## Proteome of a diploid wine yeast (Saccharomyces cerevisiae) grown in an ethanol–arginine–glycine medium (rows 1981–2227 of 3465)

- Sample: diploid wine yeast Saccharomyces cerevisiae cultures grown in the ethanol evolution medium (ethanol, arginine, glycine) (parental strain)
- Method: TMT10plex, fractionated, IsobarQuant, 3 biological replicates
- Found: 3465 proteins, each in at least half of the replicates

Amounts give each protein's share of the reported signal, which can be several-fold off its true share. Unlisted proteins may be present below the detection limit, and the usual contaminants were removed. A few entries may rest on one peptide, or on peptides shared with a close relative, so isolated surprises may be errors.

IRR1 (Cohesin subunit SCC3): 87 ppm; DOM34 (Protein DOM34): 86 ppm; YBP1 (YAP1-binding protein 1): 86 ppm; UPF3 (Nonsense-mediated mRNA decay protein 3): 86 ppm; MRP49 (Large ribosomal subunit protein mL61): 86 ppm; BRX1 (Ribosome biogenesis protein BRX1): 86 ppm; WHI2 (Growth regulation protein): 86 ppm; RAI1 (Decapping nuclease RAI1): 86 ppm; NYV1 (Vacuolar v-SNARE NYV1): 86 ppm; KTR1 (Alpha-1,2 mannosyltransferase KTR1): 85 ppm; DAL3 (Ureidoglycolate lyase): 85 ppm; YMR102C (WD repeat-containing protein YMR102C): 85 ppm; CDC9 (DNA ligase 1): 85 ppm; GIP3 (GLC7-interacting protein 3): 85 ppm; SNN1 (Biogenesis of lysosome-related organelles complex 1 subunit SNN1): 84 ppm; ECM25 (Protein ECM25): 84 ppm; OTU2 (OTU domain-containing protein 2): 84 ppm; MSB1 (Morphogenesis-related protein MSB1): 84 ppm; TDA1 (Serine/threonine-protein kinase TDA1): 84 ppm; INM2 (Inositol monophosphatase 2): 84 ppm; AIM32 (Altered inheritance of mitochondria protein 32): 84 ppm; RRP43 (Exosome complex component RRP43): 84 ppm; XKS1 (Xylulose kinase): 83 ppm; MRPL37 (Large ribosomal subunit protein mL54): 83 ppm; CCR4 (CCR4-Not complex 3'-5'-exoribonuclease subunit Ccr4): 83 ppm.
TOM5 (Mitochondrial import receptor subunit TOM5): 83 ppm; ORC2 (Origin recognition complex subunit 2): 83 ppm; NTE1 (Lysophospholipase NTE1): 83 ppm; PRE1 (Proteasome subunit beta type-4): 83 ppm; RVB1 (RuvB-like protein 1): 83 ppm; HOT1 (High-osmolarity-induced transcription protein 1): 83 ppm; DAP1 (Damage response protein 1): 83 ppm; PMT4 (Dolichyl-phosphate-mannose--protein mannosyltransferase 4): 83 ppm; TAH18 (NADPH-dependent diflavin oxidoreductase 1): 83 ppm; VTC3 (Vacuolar transporter chaperone 3 complex subunit 3): 83 ppm; GET4 (Golgi to ER traffic protein 4): 83 ppm; GCN2 (eIF-2-alpha kinase GCN2): 83 ppm; MCM6 (DNA replication licensing factor MCM6): 83 ppm; RTG2 (Retrograde regulation protein 2): 83 ppm; ALE1 (Lysophospholipid acyltransferase): 83 ppm; SND1 (SRP-independent targeting protein 1): 82 ppm; FLC3 (Putative flavin carrier protein 3): 82 ppm; RRP12 (Ribosomal RNA-processing protein 12): 82 ppm; ZRG8 (Zinc-regulated protein 8): 82 ppm; TEC1 (Ty transcription activator TEC1): 82 ppm; PRI1 (DNA primase small subunit): 82 ppm; MRPL36 (Large ribosomal subunit protein bL31m): 82 ppm; MRPL9 (Large ribosomal subunit protein uL3m): 82 ppm; PSR2 (Probable phosphatase PSR2): 82 ppm; HAS1 (ATP-dependent RNA helicase HAS1): 81 ppm.
VPS52 (Vacuolar protein sorting-associated protein 52): 81 ppm; YCR087C-A (UPF0743 protein YCR087C-A): 81 ppm; BYE1 (Transcription factor BYE1): 81 ppm; GAR1 (H/ACA ribonucleoprotein complex subunit GAR1): 81 ppm; ECM14 (Inactive metallocarboxypeptidase ECM14): 81 ppm; DPL1 (Sphingosine-1-phosphate lyase): 81 ppm; YPR022C (Zinc finger protein YPR022C): 81 ppm; THI12 (4-amino-5-hydroxymethyl-2-methylpyrimidine phosphate synthase THI12): 81 ppm; SDO1 (Ribosome maturation protein SDO1): 81 ppm; PXP1 (2-hydroxyacyl-CoA lyase): 81 ppm; TOM1 (E3 ubiquitin-protein ligase TOM1): 81 ppm; SPP41 (Protein SPP41): 81 ppm; NTC20 (Pre-mRNA-splicing factor NTC20): 80 ppm; NSG2 (Protein NSG2): 80 ppm; SFM1 (Protein arginine N-methyltransferase SFM1): 80 ppm; DIP2 (U3 small nucleolar RNA-associated protein 12): 80 ppm; NFU1 (NifU-like protein, mitochondrial): 80 ppm; YPL067C (Uncharacterized protein YPL067C): 80 ppm; PTA1 (Pre-tRNA-processing protein PTA1): 80 ppm; PCF11 (Protein PCF11): 80 ppm; MSE1 (Glutamate--tRNA ligase, mitochondrial): 80 ppm; MRP7 (Large ribosomal subunit protein bL27m): 80 ppm; SWI1 (SWI/SNF chromatin-remodeling complex subunit SWI1): 80 ppm; OSW7 (Outer spore wall protein 7): 80 ppm; NOP8 (60S ribosome subunit biogenesis protein NOP8): 80 ppm.
IRC24 (Benzil reductase ((S)-benzoin forming) IRC24): 80 ppm; HNT1 (Adenosine 5'-monophosphoramidase HNT1): 80 ppm; GID7 (GID complex subunit 7): 80 ppm; PAN6 (Pantoate--beta-alanine ligase): 79 ppm; NTH2 (Probable trehalase): 79 ppm; ECM10 (Heat shock protein SSC3, mitochondrial): 79 ppm; RIX1 (Pre-rRNA-processing protein RIX1): 79 ppm; AEP1 (ATPase expression protein 1, mitochondrial): 79 ppm; POG1 (Transcriptional activator POG1): 79 ppm; CDC21 (Thymidylate synthase): 79 ppm; MRX4 (MIOREX complex component 4): 79 ppm; RSM28 (Small ribosomal subunit protein mS46): 79 ppm; CKA1 (Casein kinase II subunit alpha): 79 ppm; MIL1 (Probable lipase MIL1): 79 ppm; SCH9 (Serine/threonine-protein kinase SCH9): 79 ppm; DIM1 (Dimethyladenosine transferase): 78 ppm; MSS11 (Transcription activator MSS11): 78 ppm; SEC6 (Exocyst complex component SEC6): 78 ppm; MPE1 (Protein MPE1): 78 ppm; RSC1 (Chromatin structure-remodeling complex subunit RSC1): 78 ppm; YMC2 (Carrier protein YMC2, mitochondrial): 78 ppm; SRP21 (Signal recognition particle subunit SRP21): 78 ppm; MZM1 (Mitochondrial zinc maintenance protein 1, mitochondrial): 78 ppm; PAP2 (Poly(A) RNA polymerase protein 2): 78 ppm; ICL2 (Mitochondrial 2-methylisocitrate lyase ICL2): 78 ppm.
SWI4 (Regulatory protein SWI4): 78 ppm; IWR1 (RNA polymerase II nuclear localization protein IWR1): 78 ppm; DYS1 (Deoxyhypusine synthase): 78 ppm; YTA6 (Probable 26S proteasome subunit YTA6): 77 ppm; TVP38 (Golgi apparatus membrane protein TVP38): 77 ppm; MRI1 (Methylthioribose-1-phosphate isomerase): 77 ppm; STT4 (Phosphatidylinositol 4-kinase STT4): 77 ppm; MSC6 (Meiotic sister-chromatid recombination protein 6, mitochondrial): 77 ppm; SNF5 (SWI/SNF chromatin-remodeling complex subunit SNF5): 77 ppm; FHL1 (Pre-rRNA-processing protein FHL1): 77 ppm; LTP1 (Low molecular weight phosphotyrosine protein phosphatase): 77 ppm; VIR1 (Protein virilizer): 76 ppm; YDL183C (Uncharacterized protein YDL183C): 76 ppm; DNF1 (Phospholipid-transporting ATPase DNF1): 76 ppm; MSW1 (Tryptophan--tRNA ligase, mitochondrial): 76 ppm; LCB4 (Sphingoid long chain base kinase 4): 76 ppm; COX2 (Cytochrome c oxidase subunit 2): 76 ppm; BUD3 (Bud site selection protein 3): 76 ppm; AIM19 (Altered inheritance of mitochondria protein 19, mitochondrial): 76 ppm; RGI2 (Respiratory growth induced protein 2): 76 ppm; ELP2 (Elongator complex protein 2): 76 ppm; MGR3 (Mitochondrial inner membrane i-AAA protease supercomplex subunit MGR3): 76 ppm; HCS1 (DNA polymerase alpha-associated DNA helicase A): 76 ppm; IMO32 (Probable alcohol acetyltransferase): 76 ppm; AOS1 (DNA damage tolerance protein RHC31): 76 ppm.
BNA4 (Kynurenine 3-monooxygenase): 76 ppm; RTT102 (Regulator of Ty1 transposition protein 102): 76 ppm; YJL049W (Uncharacterized protein YJL049W): 76 ppm; CDC16 (Anaphase-promoting complex subunit CDC16): 75 ppm; MET8 (Siroheme biosynthesis protein MET8): 75 ppm; SEC5 (Exocyst complex component SEC5): 75 ppm; TGL3 (Triacylglycerol lipase 3): 75 ppm; OPI3 (Phosphatidyl-N-methylethanolamine N-methyltransferase): 75 ppm; RQT4 (RQC trigger complex subunit RQT4): 74 ppm; NBA1 (Protein NBA1): 74 ppm; YKT6 (Synaptobrevin homolog YKT6): 74 ppm; YML020W (Uncharacterized protein YML020W): 74 ppm; PUS4 (tRNA pseudouridine synthase 4): 74 ppm; COX8 (Cytochrome c oxidase subunit 8, mitochondrial): 74 ppm; UTP20 (U3 small nucleolar RNA-associated protein 20): 74 ppm; SGD1 (Suppressor of glycerol defect protein 1): 74 ppm; SMD2 (Small nuclear ribonucleoprotein Sm D2): 74 ppm; NUP53 (Nucleoporin NUP53): 73 ppm; MRX9 (MIOREX complex component 9): 73 ppm; PHO3 (Constitutive acid phosphatase): 73 ppm; BEM3 (GTPase-activating protein BEM3): 73 ppm; RPC17 (DNA-directed RNA polymerase III subunit RPC9): 73 ppm; RFX1 (RFX-like DNA-binding protein RFX1): 73 ppm; CUE1 (Coupling of ubiquitin conjugation to ER degradation protein 1): 73 ppm; EMC2 (ER membrane protein complex subunit 2): 73 ppm.
MHR1 (Large ribosomal subunit protein mL67): 73 ppm; CSE2 (Mediator of RNA polymerase II transcription subunit 9): 73 ppm; PRM15 (Phosphoribomutase): 73 ppm; BOS1 (Protein transport protein BOS1): 73 ppm; MCA1 (Metacaspase-1): 73 ppm; CBR1 (NADH-cytochrome b5 reductase 1): 73 ppm; EFG1 (rRNA-processing protein EFG1): 73 ppm; VPS54 (Vacuolar protein sorting-associated protein 54): 72 ppm; CWC25 (Pre-mRNA-splicing factor CWC25): 72 ppm; NAP1 (Nucleosome assembly protein): 72 ppm; ATP10 (Mitochondrial ATPase complex subunit ATP10): 72 ppm; ACF4 (Assembly-complementing factor 4): 72 ppm; APL6 (AP-3 complex subunit beta): 72 ppm; MTF1 (Mitochondrial transcription factor 1): 72 ppm; YAR1 (Ankyrin repeat-containing protein YAR1): 72 ppm; YKL069W (Free methionine-R-sulfoxide reductase): 71 ppm; GCN5 (Histone acetyltransferase GCN5): 71 ppm; CCC1 (Protein CCC1): 71 ppm; YMR114C (Abasic site processing protein YMR114C): 71 ppm; SOR1 (Sorbitol dehydrogenase 1): 71 ppm; NMD3 (60S ribosomal export protein NMD3): 71 ppm; YML037C (Uncharacterized protein YML037C): 71 ppm; SDS3 (Transcriptional regulatory protein SDS3): 71 ppm; THI20 (Hydroxymethylpyrimidine/phosphomethylpyrimidine kinase THI20): 70 ppm; COG6 (Conserved oligomeric Golgi complex subunit 6): 70 ppm.
DBP8 (ATP-dependent RNA helicase DBP8): 70 ppm; PIN3 ([PSI+] inducibility protein 3): 70 ppm; ELO2 (Fatty acid elongase 2): 70 ppm; COX14 (Cytochrome c oxidase assembly protein COX14): 70 ppm; MCD4 (GPI ethanolamine phosphate transferase 1): 70 ppm; STT3 (Dolichyl-diphosphooligosaccharide--protein glycosyltransferase subunit STT3): 70 ppm; TFC1 (Transcription factor tau 95 kDa subunit): 70 ppm; SMM1 (tRNA-dihydrouridine(20) synthase [NAD(P)+]): 70 ppm; HUL5 (E3 ubiquitin-protein ligase HUL5): 70 ppm; CDC123 (Translation initiation factor eIF2 assembly protein): 70 ppm; VTC5 (Vacuole transporter chaperone complex subunit 5): 70 ppm; HXT6 (High-affinity hexose transporter HXT6): 70 ppm; DEG1 (tRNA pseudouridine(38/39) synthase): 70 ppm; ACF2 (Glucan endo-1,3-beta-D-glucosidase 2): 70 ppm; CCT6 (T-complex protein 1 subunit zeta): 70 ppm; ABD1 (mRNA cap guanine-N(7) methyltransferase): 70 ppm; COG5 (Conserved oligomeric Golgi complex subunit 5): 70 ppm; RIM20 (pH-response regulator protein palA/RIM20): 70 ppm; RPO26 (DNA-directed RNA polymerases I, II, and III subunit RPABC2): 70 ppm; SAM50 (Sorting assembly machinery 50 kDa subunit): 70 ppm; YRO2 (Protein YRO2): 70 ppm; YMR262W (Uncharacterized deoxyribonuclease YMR262W): 70 ppm; FKS1 (1,3-beta-glucan synthase component FKS1): 69 ppm; OPY2 (Protein OPY2): 69 ppm; KRE6 (Beta-glucan synthesis-associated protein KRE6): 69 ppm.
BDH1 ((R,R)-butanediol dehydrogenase): 69 ppm; PAN3 (PAN2-PAN3 deadenylation complex subunit PAN3): 69 ppm; TOM20 (Mitochondrial import receptor subunit TOM20): 69 ppm; MCM16 (Inner kinetochore subunit MCM16): 69 ppm; ECM32 (Putative ATP-dependent RNA helicase ECM32): 69 ppm; BCK2 (Protein BCK2): 69 ppm; SCW10 (Probable family 17 glucosidase SCW10): 69 ppm; TSA2 (Peroxiredoxin TSA2): 69 ppm; AEP2 (ATPase expression protein 2, mitochondrial): 69 ppm; RPP2B (Large ribosomal subunit protein P2B): 68 ppm; HPA3 (D-amino-acid N-acetyltransferase HPA3): 68 ppm; YER034W (Uncharacterized protein YER034W): 68 ppm; FLO8 (Transcriptional activator FLO8): 68 ppm; STU1 (Protein STU1): 68 ppm; CFT2 (Cleavage factor two protein 2): 68 ppm; RRP4 (Exosome complex component RRP4): 68 ppm; TIP41 (Type 2A phosphatase activator TIP41): 68 ppm; PTC3 (Protein phosphatase 2C homolog 3): 68 ppm; AIM25 (Altered inheritance rate of mitochondria protein 25): 68 ppm; CNB1 (Calcineurin subunit B): 68 ppm; RFC4 (Replication factor C subunit 4): 68 ppm; NGR1 (Negative growth regulatory protein NGR1): 68 ppm; SKN1 (Beta-glucan synthesis-associated protein SKN1): 68 ppm; CWC15 (Pre-mRNA-splicing factor CWC15): 67 ppm; YPL109C (ABC1 family protein YPL109C, mitochondrial): 67 ppm.
PRE3 (Proteasome subunit beta type-1): 67 ppm; LEU5 (Mitochondrial carrier protein LEU5): 67 ppm; CGI121 (EKC/KEOPS complex subunit CGI121): 67 ppm; PTC5 ([Pyruvate dehydrogenase [acetyl-transferring]]-phosphatase 1, mitochondrial): 67 ppm; FAT1 (Very long-chain fatty acid transport protein): 67 ppm; YJL213W (Uncharacterized protein YJL213W): 67 ppm; GAL83 (SNF1 protein kinase subunit beta-3): 67 ppm; PRP5 (Pre-mRNA-processing ATP-dependent RNA helicase PRP5): 67 ppm; MBP1 (Transcription factor MBP1): 67 ppm; PEX30 (Peroxisomal membrane protein PEX30): 67 ppm; PXL1 (Paxillin-like protein 1): 67 ppm; FTR1 (Plasma membrane iron permease): 67 ppm; PKR1 (V-type ATPase assembly factor PKR1): 66 ppm; HNT2 (Bis(5'-adenosyl)-triphosphatase): 66 ppm; PYC1 (Pyruvate carboxylase 1): 66 ppm; SLS1 (Sigma-like sequence protein 1, mitochondrial): 66 ppm; AFG1 (Protein AFG1): 66 ppm; TIP20 (Protein transport protein TIP20): 66 ppm; PSD1 (Phosphatidylserine decarboxylase proenzyme 1, mitochondrial): 66 ppm; YRB2 (Ran-specific GTPase-activating protein 2): 66 ppm; MRPL23 (Large ribosomal subunit protein uL13m): 65 ppm; XPT1 (Xanthine phosphoribosyltransferase 1): 65 ppm.